Homo sapiens WDFY3 – WD repeat and FYVE domain-containing protein 3

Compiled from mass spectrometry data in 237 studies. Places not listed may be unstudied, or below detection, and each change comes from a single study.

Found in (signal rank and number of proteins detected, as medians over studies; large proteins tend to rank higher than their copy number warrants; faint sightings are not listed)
* white matter [#840 of 6900 (1 study)]
* D283 Med cells [#1400 of 9600 (1 study)]
* THP-1 macrophages (Homo sapiens with Vaccinia virus) [#1200 of 7200 (1 study)]
* lymphoma cell lines [#1500 of 9100 (1 study)]
* prefrontal cortex [#1600 of 8500 (1 study)]
* iPSC-derived neural cells [#1700 of 8300 (1 study)]
* dermal microvascular endothelial cells [#1600 of 6500 (1 study)]
* mesangial cells [#1700 of 6800 (1 study)]
* kidney tubular epithelial cells [#2100 of 9200 (1 study)]
* MRC-5 cells [#1700 of 5900 (1 study)]
* MRC-5 cells (Homo sapiens with Simian adenovirus Y25 with Severe acute respiratory syndrome coronavirus 2) [#1700 of 5900 (1 study)]
* iPSC-derived neuronal cells [#2000 of 7600 (1 study)]
* LM2 cells [#2200 of 7400 (1 study)]
* CA1 region of hippocampus [#1900 of 5300 (1 study)]
* induced neurons [#2300 of 7600 (3 studies, 1900 to 2500)]
* mesenchymal stem cells [#2300 of 6900 (2 studies, 2000 to 2700)]
* HFFF-TERT fibroblasts (Homo sapiens with Human betaherpesvirus 5) [#2500 of 7800 (1 study)]
* iPSC-derived cortical neurons [#2000 of 4600 (1 study)]
* HFFF2 cells (Homo sapiens with Human betaherpesvirus 5) [#2500 of 6800 (1 study)]
* LX-2 cells [#2600 of 7300 (2 studies, 520 to 4700)]
* MEG-01 cells [#2700 of 7400 (1 study)]
* iPSC-derived macrophages [#2600 of 7200 (2 studies, 1900 to 3400)]
* iPSC-derived astrocytes (Homo sapiens with JC polyomavirus) [#2700 of 7600 (1 study)]
* ARPE-19 cells [#2900 of 8300 (1 study)]
* umbilical vein endothelial cells [#2400 of 5900 (2 studies, 1200 to 3600)]
* hippocampus [#2200 of 4700 (2 studies, 1800 to 2600)]
* HFFF2 cells [#2600 of 6700 (1 study)]
* iPSC-derived neurons [#2700 of 6900 (5 studies, 2000 to 4600)]
* brain [#2500 of 5700 (2 studies, 2300 to 2700)]
* renal proximal tubular epithelial cells [#2900 of 7500 (1 study)]
* hippocampal graft (Homo sapiens with Mus musculus) [#2900 of 7600 (1 study)]
* MDA-MB-231-LM2 cells [#2500 of 5600 (1 study)]
* renal proximal tubular epithelial cells (Homo sapiens with BK polyomavirus) [#2900 of 7500 (1 study)]
* synovial membrane [#2800 of 7000 (1 study)]
* granulosa cells [#2200 of 4000 (2 studies, 1200 to 3200)]
* KBM-7 cells [#3000 of 7500 (1 study)]
* entorhinal cortex [#2400 of 4800 (1 study)]
* perirhinal cortex [#2400 of 4900 (1 study)]
* blood neutrophils [#2300 of 4400 (4 studies, 1900 to 2700)]
* SK-BR-3 cells [#2600 of 5600 (1 study)]
* MDA-MB-231 cells [#2900 of 6800 (8 studies, middle half 2500 to 3500)]
* Ewing sarcoma cells [#3000 of 7300 (1 study)]
* hTERT RPE-1 cells [#3100 of 7800 (2 studies, 2200 to 4000)]
* melanoma cells [#3100 of 7400 (1 study)]
* neutrophils [#1900 of 2900 (2 studies, 1800 to 2100)]
* GP2d cells [#3000 of 6700 (1 study)]
* Hs 578T cells [#2700 of 5500 (1 study)]
* HUVEC [#3000 of 6300 (4 studies, 1400 to 3800)]
* temporal cortex [#2600 of 4800 (2 studies, 2300 to 3000)]
* cortical organoids [#2900 of 5500 (2 studies, 2800 to 2900)]
* iPSC-derived microglia [#3200 of 6700 (2 studies, 2500 to 3900)]
* SUM159PT cells [#2900 of 5600 (1 study)]
* pleura [#2900 of 5500 (1 study)]
* BT-20 cells [#3500 of 8100 (1 study)]
* glioma stem cells [#3600 of 8500 (2 studies, 3200 to 4100)]
* cancer cell lines [#3400 of 7300 (1 study)]
* medulloblastoma [#3500 of 7700 (2 studies, 3400 to 3600)]
* kidney [#3200 of 6400 (1 study)]
* medulloblastoma tumor [#3600 of 8300 (1 study)]
* urothelial cells [#3500 of 7500 (1 study)]
* lung microvascular endothelial cells [#2700 of 4600 (1 study)]
* urothelial cells (Homo sapiens with BK polyomavirus) [#3500 of 7500 (1 study)]
* EA.hy926 cells [#3600 of 7900 (2 studies, 3500 to 3700)]
* adrenal gland [#3000 of 5600 (2 studies, 1600 to 4500)]
* lentoid bodies [#3800 of 8700 (1 study)]
* blood platelets [#2500 of 3700 (2 studies, 2100 to 2800)]
* substantia nigra [#2900 of 5000 (2 studies, 2800 to 3000)]
* endothelial cells [#2700 of 4300 (1 study)]
* endothelial colony forming cells [#3700 of 8300 (1 study)]
* cerebral organoids [#2900 of 5100 (2 studies, 690 to 5200)]
* iPSC-derived dopaminergic neurons [#3900 of 8800 (1 study)]
* organotypic epidermis [#3400 of 6700 (1 study)]
* dermal fibroblasts [#3500 of 7100 (2 studies, 2700 to 4300)]
* glioblastoma cells [#3600 of 7200 (3 studies, 2600 to 4800)]
* HT-1080 cells [#3900 of 8900 (1 study)]
* NB1 cells [#3800 of 8300 (2 studies, 2600 to 5000)]
* MCF7 cells [#3500 of 6600 (5 studies, 1000 to 5500)]
* OV231 cells [#3600 of 7200 (1 study)]
* THP-1 cells [#3300 of 5900 (3 studies, 3000 to 4500)]
* MDA-MB-468 cells [#4000 of 8200 (2 studies, 3200 to 4700)]
* OV81.2 cells [#3700 of 7200 (1 study)]
* bronchoalveolar lavage fluid [#3000 of 4600 (1 study)]
* bone marrow mesenchymal stem cells [#3700 of 7100 (1 study)]
* kidney tubulointerstitium [#3600 of 6800 (1 study)]
* nasal epithelium ALI culture (Homo sapiens with Severe acute respiratory syndrome coronavirus 2) [#2900 of 4300 (1 study)]
* nasal epithelium ALI culture [#2900 of 4300 (1 study)]
* ovarian tumor [#3600 of 6400 (1 study)]
* 1321N1 cells [#4700 of 11000 (1 study)]
* valve interstitial cells [#3900 of 7600 (1 study)]
* liver [#3500 of 6100 (3 studies, 1300 to 3800)]
* cerebral cortex [#3400 of 5600 (3 studies, 2900 to 3600)]
* iPSC-derived cardiac cells [#3800 of 6800 (1 study)]
* cultured breast cell line [#3800 of 6900 (1 study)]
* T-REx-293 cells [#4300 of 8900 (1 study)]
* BE(2)-C cells [#4000 of 7400 (1 study)]
* differentiated neural progenitor cells [#3500 of 5900 (1 study)]
* embryonic stem cells [#4400 of 9000 (3 studies, 4200 to 4900)]
* osteoblasts [#3900 of 7100 (1 study)]
* LS180 cells [#4900 of 11000 (1 study)]
* HEK293T cells (Homo sapiens with Severe acute respiratory syndrome coronavirus 2) [#3400 of 5200 (1 study)]
* A-498 cells [#4000 of 7400 (1 study)]
* 1BR3-hTERT cells [#4000 of 7400 (1 study)]
* PANC-1 cells [#4400 of 8500 (2 studies, 2800 to 5900)]
* TIG-3 cells [#3900 of 6700 (1 study)]
* HCT116 cells [#3900 of 6700 (5 studies, 2600 to 5000)]
* foreskin fibroblasts [#4100 of 7200 (1 study)]
* monocyte-derived macrophages [#3600 of 5700 (1 study)]
* ovarian clear cell carcinoma cells [#3700 of 6100 (1 study)]
* HAP1 cells [#4200 of 7600 (3 studies, 3300 to 5700)]
* induced pluripotent stem cells [#4300 of 7800 (7 studies, 2000 to 5000)]
* A549-hACE2 cells (Homo sapiens with Severe acute respiratory syndrome coronavirus 2) [#4000 of 6700 (1 study)]
* liver sinusoidal endothelial cells [#4000 of 6800 (1 study)]
* PEO1 cells [#3900 of 6300 (1 study)]
* MCF10A cells [#4200 of 7500 (2 studies, 3200 to 5300)]
* HEK293T cells [#4500 of 8500 (5 studies, 2100 to 6600)]
* SH-SY5Y cells [#4700 of 9000 (6 studies, 1200 to 6200)]
* Jurkat cells [#3900 of 6200 (1 study)]
* 22Rv1 cells [#4200 of 7300 (1 study)]
* giant cell tumor of bone cells [#4100 of 7000 (1 study)]
* articular chondrocytes [#4200 of 7200 (1 study)]
* A549-hACE2 cells [#4100 of 6700 (1 study)]
* HFFF-TERT fibroblasts (Homo sapiens with human cytomegalovirus) [#4300 of 7300 (1 study)]
* fibroblasts (Homo sapiens with human cytomegalovirus) [#4100 of 6600 (1 study)]
* Huh7 cells [#4800 of 9000 (2 studies, 3800 to 5800)]
* A375 cells [#4500 of 7900 (2 studies, 3500 to 5500)]
* embryoid bodies [#4400 of 7200 (1 study)]
* T47D cells [#4100 of 6200 (2 studies, 3500 to 4700)]
* U2OS cells [#4500 of 7500 (6 studies, 3100 to 5000)]
* iPSC-derived retinal pigment epithelium [#4500 of 7600 (1 study)]
* HEK293 Flp-In cells [#4700 of 8400 (1 study)]
* LNCaP cells [#4900 of 8800 (1 study)]
* BT-474 cells [#4100 of 6100 (3 studies, 3000 to 5600)]
* cultured adipocytes [#4000 of 6000 (1 study)]
* lung [#5100 of 9800 (2 studies, 4600 to 5700)]
* fibroblasts [#4500 of 7300 (1 study)]
* blood outgrowth endothelial cells [#4800 of 8300 (1 study)]
* TT cells [#4700 of 8100 (1 study)]
* osteosarcoma cells [#4400 of 7100 (1 study)]
* NCI-H929 cells [#4900 of 8500 (1 study)]
* NCI-H660 cells [#5100 of 9500 (1 study)]
* brain endothelial cells [#4900 of 8500 (1 study)]
* sperm [#4400 of 6800 (2 studies, 3300 to 5500)]
* fibroblasts (Homo sapiens with Murine respirovirus) [#4600 of 7300 (1 study)]
* SK-MEL-28 cells [#5600 of 11000 (1 study)]
* Flp-In 293 cells [#4700 of 7700 (1 study)]
* LPS141 cells [#4900 of 8200 (1 study)]
* midbrain organoids [#4300 of 6300 (1 study)]
* KCNR cells [#5100 of 8700 (1 study)]
* MAST109 cells [#5100 of 8700 (1 study)]
* trophectoderm-like cells [#5100 of 8600 (1 study)]
* LNCaP AI cells [#4600 of 6700 (1 study)]
* HMC3 cells [#5000 of 8200 (1 study)]
* A549 cells (Homo sapiens with Simian adenovirus Y25 with Severe acute respiratory syndrome coronavirus 2) [#4500 of 6400 (1 study)]
* hepatic stellate cells [#4500 of 6400 (1 study)]
* placenta barrier model [#4700 of 7000 (1 study)]
* OVCAR-3 cells [#5200 of 8700 (2 studies, 4400 to 6100)]
* cholangiocytes [#4900 of 7500 (1 study)]
* thoracic aorta [#4600 of 6800 (1 study)]
* kidney endothelial cells [#5200 of 8500 (1 study)]
* BLM cells [#5000 of 7700 (1 study)]
* HEK293 cells [#5200 of 8200 (9 studies, middle half 4300 to 5600)]
* DLD-1 cells [#5500 of 9300 (2 studies, 5200 to 5800)]
* A549 cells [#5200 of 8100 (7 studies, 2400 to 5900)]
* BT-549 cells [#4900 of 7200 (2 studies)]
* U-87 MG cells [#4900 of 7400 (1 study)]
* lung endothelial cells [#5300 of 8500 (1 study)]
* aortic endothelial cells [#5400 of 8600 (1 study)]
* NCI-H1975 cells [#5200 of 7900 (1 study)]
* HT-29 cells [#5700 of 9400 (2 studies, 5500 to 5900)]
* PC-3 cells [#5400 of 8300 (2 studies, 5200 to 5500)]
* MCF7 and T47D cells [#5100 of 7400 (1 study)]
* A549 cells (Homo sapiens with Influenza A virus) [#5600 of 8800 (2 studies, 5300 to 5900)]
* HepG2 cells [#5600 of 8700 (2 studies, 5200 to 6100)]
* JJN-3 cells [#5600 of 8400 (1 study)]
* cardiac endothelial cells [#5700 of 8400 (1 study)]
* iPSC-derived cardiomyocytes [#6600 of 11000 (1 study)]
* cultured cancer cells [#5800 of 8300 (1 study)]
* Mast97 cells [#5900 of 8700 (1 study)]
* liver endothelial cells [#5800 of 8400 (1 study)]
* PSN1 cells [#6100 of 8900 (1 study)]
* Merkel cell carcinoma xenograft tumor (Homo sapiens with Mus musculus) [#7000 of 11000 (1 study)]

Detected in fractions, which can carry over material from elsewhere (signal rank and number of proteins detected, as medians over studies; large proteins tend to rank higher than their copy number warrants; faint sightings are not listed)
* angular gyrus, sarkosyl-insoluble fraction [#400 of 7500 (1 study)]
* T47D cells, mitochondria [#440 of 2100 (1 study)]
* cerebral cortex, synaptoneurosomes [#1000 of 5400 (1 study)]
* spinal cord, synaptoneurosomes [#1300 of 5500 (1 study)]

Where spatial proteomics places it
* cytosol [NCI-H1568 cells, NCI-H1975 cells, NCI-H2009 cells, NCI-H727 cells, HEK293 cells]
* cytosol, including cytoskeleton [MCF7 cells, NCI-H322 cells]

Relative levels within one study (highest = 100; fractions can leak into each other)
* thyroid cancer cells 100, autonomic ganglia cancer cell lines 87, kidney cancer cell lines 83, central nervous system cancer cell lines 70, down to haematopoietic and lymphoid cancer cell lines 41
* SK-BR-3 cells 100, HCC1187 cells 78, HCC1569 cells 74, HCC1954 cells 70, down to HCC70 cells 57
* HCC1419 cells 100, BT-20 cells 76, HCC1143 cells 74, MDA-MB-157 cells 69, down to HCC38 cells 56
* COG-LL-355h cells 100, REH cells 96, MOLT-13 cells 80, NALM-16 cells 78, down to COG-LL-317 cells 9
* T47D cells mitochondria 100, MCF-12F cells mitochondria 11, MDA-MB-231 cells mitochondria 5

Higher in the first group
* leukocyte adhesion deficiency vs healthy [purified blood neutrophil granulocytes from humans]: 1.8x (n=3)
* cortical organoids (IDMA medium) vs undifferentiated iPSCs [10-week cortical organoids differentiated from human induced pluripotent stem cells vs human induced pluripotent stem cells (UCLiOO017-A-1 line)]: 2x (n=3)
* cortical organoids (BrainPhys medium) vs undifferentiated iPSCs [10-week cortical organoids differentiated from human induced pluripotent stem cells vs human induced pluripotent stem cells (UCLiOO017-A-1 line)]: 2.3x (n=3)
* 14 days of differentiation (PBS) vs undifferentiated [human neural stem cells differentiated in culture for 14 days vs human neural stem cells in culture]: 1.8x (n=3)
* day 6 vs day 0 of neuronal differentiation [H9 human embryonic stem cells differentiating into induced neurons by NGN2 induction]: 1.3x (n=2)
* day 8 vs day 0 of neuronal differentiation [H9 human embryonic stem cells differentiating into induced neurons by NGN2 induction]: 1.6x (n=2)
* day 10 vs day 0 of neuronal differentiation [H9 human embryonic stem cells differentiating into induced neurons by NGN2 induction]: 1.9x (n=2)
* day 12 vs day 0 of neuronal differentiation [H9 human embryonic stem cells differentiating into induced neurons by NGN2 induction]: 1.8x (n=2)
* ATG12 knockout vs wild type [day-12 induced neurons derived from human H9 embryonic stem cells]: 1.3x (n=4)
* 9 days of differentiation vs undifferentiated iPSCs [human iPSC-derived NGN2-induced glial-free excitatory neurons (igNeurons) differentiated from iPSCs]: 4.2x (n=3)
* day 40 neurons vs undifferentiated iPSCs [human iPSC-derived NGN2-induced glial-free excitatory neurons (igNeurons) differentiated from iPSCs]: 3.1x (n=3)
* ATG12 knockout vs wild type [human H9 embryonic stem cell-derived induced neurons at day 20 of differentiation]: 1.5x (n=4)
* day 7 of neuronal induction vs undifferentiated iPSCs [human iPSC-derived cells carrying doxycycline-inducible NGN2, cultured feeder-free]: 4.2x (n=3)
* day 14 of neuronal induction vs undifferentiated iPSCs [human iPSC-derived cells carrying doxycycline-inducible NGN2, cultured feeder-free]: 4.1x (n=3)
* day 17 of differentiation vs day 0 [human induced pluripotent stem cells differentiated into keratinocytes in culture]: 1.5x (n=5)
* day 3 of neuronal differentiation vs undifferentiated iPSCs [human KOLF2.1J iPSCs differentiated into neurons in culture]: 2x (n=5)
* day 7 of neuronal differentiation vs undifferentiated iPSCs [human KOLF2.1J iPSCs differentiated into neurons in culture]: 3.6x (n=5)
* day 10 of neuronal differentiation vs undifferentiated iPSCs [human KOLF2.1J iPSCs differentiated into neurons in culture]: 4.1x (n=5)
* day 14 of neuronal differentiation vs undifferentiated iPSCs [human KOLF2.1J iPSCs differentiated into neurons in culture]: 3.8x (n=5); this study has 2 more such comparisons
* day 5 vs day 3 of doxycycline-induced NGN3 differentiation [human NGN3-inducible iPSC-derived neurons (NGN3m line) differentiated in culture]: 1.6x (n=3)
* day 7 of differentiation vs day 0 iPSCs [human Ff-I01 iPSCs differentiated into hepatocyte-like cells in 2D culture]: 1.8x (n=3)
* day 9 of differentiation vs day 0 iPSCs [human Ff-I01 iPSCs differentiated into hepatocyte-like cells in 2D culture]: 1.9x (n=3)
* day 11 of differentiation vs day 0 iPSCs [human Ff-I01 iPSCs differentiated into hepatocyte-like cells in 2D culture]: 1.9x (n=3)
* day 13 of differentiation vs day 0 iPSCs [human Ff-I01 iPSCs differentiated into hepatocyte-like cells in 2D culture]: 3.9x (n=3); this study has 2 more such comparisons
* differentiation day 4 (96 h) vs proliferating myoblasts (day -1) [immortalized human KM155C25 skeletal muscle satellite cells]: 1.4x (n=3)
* day 15 of differentiation vs day 0, wild type [human LUHMES cells differentiated towards neurons in culture]: quantified only in WT day 15 (n=3)
* long-term estrogen-deprived (LTED) cells in their own estrogen-free medium vs parental cells in normal medium [human MCF7 breast cancer cells]: 2x (n=3)
* day 3 vs day 0 of neuronal induction, 2D culture [human ReNcell neural stem cells differentiated into neurons]: 2.1x (n=2)
* day 8 vs day 0 of neuronal induction, 2D culture [human ReNcell neural stem cells differentiated into neurons]: 2.9x (n=2)
* day 18 vs day 0 of neuronal induction, 2D culture [human ReNcell neural stem cells differentiated into neurons]: 2.5x (n=2)
* day 3 vs day 0 of neuronal induction, 3D culture [human ReNcell neural stem cells differentiated into neurons]: 1.4x (n=2); this study has 2 more such comparisons

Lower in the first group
* 5 µM FRB56 vs untreated [patient-derived GNS166 glioma stem cells cultured as adherent neural stem cell cultures]: 1.6x (n=4)
* CB039 (24 h) vs DMSO [human HCT-116 colon cancer cells]: 1.8x (n=4)
* CB093 (24 h) vs DMSO [human HCT-116 colon cancer cells]: 1.8x (n=4)
* DMAG-17 (3 days) vs untreated [proliferative early-passage human IMR90 lung fibroblasts]: 2.2x (n=3)
* tamoxifen-resistant (TAMR) vs parental, both serum-starved and unstimulated [human MCF7 breast cancer cells]: 1.7x (n=3)
* M1 polarization (LPS + IFN-gamma) vs M2 polarization (IL-4 + IL-13) [in vitro polarized macrophages derived from blood monocytes of healthy donors]: 2.6x (n=3)
* 5 uM brequinar (24 h) vs DMSO [human PaTu-8988T pancreatic cancer cells]: 1.5x (n=3)

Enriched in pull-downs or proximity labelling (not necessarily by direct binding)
* APEX2-ILK induced vs not induced [streptavidin pull-downs of BN2-labeled proteins from human cells with doxycycline-inducible APEX2-ILK]: 5.1x (n=3)
* HA-GABARAP-L2 WT pull-down vs HA-only control [anti-HA pull-downs from human HEK293T cells]: quantified only in GABARAP-L2 WT (n=3)
* HA-GABARAP-L2 S87/88A pull-down vs HA-only control [anti-HA pull-downs from human HEK293T cells]: quantified only in S87/88A (n=3)
* EV RNA-tagged pull-down vs control, 3 h co-incubation [RNA-binding protein pull-downs from human Jurkat T cells co-incubated with EVs from RBE cells]: quantified only in EV RNA 3 h (n=3)
* EV RNA-tagged pull-down vs control, 5 h co-incubation [RNA-binding protein pull-downs from human Jurkat T cells co-incubated with EVs from RBE cells]: quantified only in EV RNA 5 h (n=3)
* GFP-GABARAP pull-down vs GFP-3xFLAG alone [anti-GFP pull-downs from human MCF-7 cells expressing doxycycline-induced GFP-tagged proteins]: quantified only in GABARAP (n=4)
* Flag-UBL3 pull-down vs Flag empty vector [anti-FLAG pull-downs from human MDA-MB-231 cells]: quantified only in Flag-UBL3 (n=3)
* Flag-UBL3 pull-down vs Flag-UBL3 C113/114A mutant pull-down [anti-FLAG pull-downs from human MDA-MB-231 cells]: quantified only in Flag-UBL3 (n=3)

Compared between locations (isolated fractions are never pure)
* HUVECs vs iPSCs [Homo sapiens]: 2.3x higher (n=3)
* neurites vs somata, wild-type ZNF804A [Homo sapiens iPSC-derived cortical neurons]: 1.6x higher (n=5)

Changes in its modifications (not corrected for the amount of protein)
* S1940 phosphorylation (Q8IZQ1): 10% serum (10 min) vs untreated [human ML-1 cells]: 1.6x lower (n=4)
* S2277 phosphorylation (Q8IZQ1): DYRK1B-SFB overexpression (doxycycline, 36 h) vs DYRK1B control line [human RPE1 epithelial cells]: 1.5x higher (n=2)
* S2278 phosphorylation (Q8IZQ1): hypoxia and glucose deprivation vs normoxia and glucose-replete [human 5637 bladder cancer cells]: 2.7x higher (n=3)
* S2278 phosphorylation (Q8IZQ1): 10% serum (10 min) vs untreated [human HaCaT cells]: 1.8x higher (n=4)
* S2278 phosphorylation (Q8IZQ1): 10% serum (10 min) vs untreated [human ML-1 cells]: 2.1x higher (n=4)
* S2278 phosphorylation (Q8IZQ1): USP7 inhibitor (2 h) vs untreated [human retinal pigment epithelial cells]: 1.4x lower (n=3)
* S2278 phosphorylation (Q8IZQ1): USP7 inhibitor (4 h) vs untreated [human retinal pigment epithelial cells]: 1.5x lower (n=2)
* S2278 phosphorylation (Q8IZQ1): okadaic acid vs untreated [human retinal pigment epithelial cells]: 1.8x higher (n=3)
* S2278 phosphorylation (Q8IZQ1): DYRK1B-SFB overexpression (doxycycline, 36 h) vs DYRK1B control line [human RPE1 epithelial cells]: 1.8x higher (n=2)
* S2278 phosphorylation (Q8IZQ1): 4 days vs 0 min of differentiation [human pluripotent stem cells differentiating into cerebral organoids]: 1.3x higher (n=4)
* S2295 phosphorylation (Q8IZQ1): vvDD-IL2 vaccinia virus infection vs mock [human PANC-1 pancreatic carcinoma cells]: 2.2x lower (n=4)
* S2295 phosphorylation (Q8IZQ1): okadaic acid vs untreated [human retinal pigment epithelial cells]: 3.9x higher (n=3)
* S3339 phosphorylation (Q8IZQ1): 10% serum (10 min) vs untreated [human ML-1 cells]: 5.3x lower (n=4)
* S799 phosphorylation (Q8IZQ1): 10% serum (10 min) vs untreated [human DLD-1 cells]: 2.7x lower (n=4)
* S799 phosphorylation (Q8IZQ1): 10% serum (10 min) vs untreated [human ML-1 cells]: 3.4x lower (n=4)
* S817 phosphorylation (Q8IZQ1): M2a (M-CSF, then IL-4 and IL-13) vs M1 (GM-CSF, then LPS and IFN-γ) [primary human monocyte-derived macrophages differentiated in vitro from blood CD14+ monocytes]: 3.3x higher (n=4)
* S970 phosphorylation (Q8IZQ1): 10% serum (10 min) vs untreated [human cardiac myocytes (HCM) in culture]: 1.7x higher (n=4)
* S970 phosphorylation (Q8IZQ1): 10% serum (10 min) vs untreated [human DLD-1 cells]: 22x higher (n=4)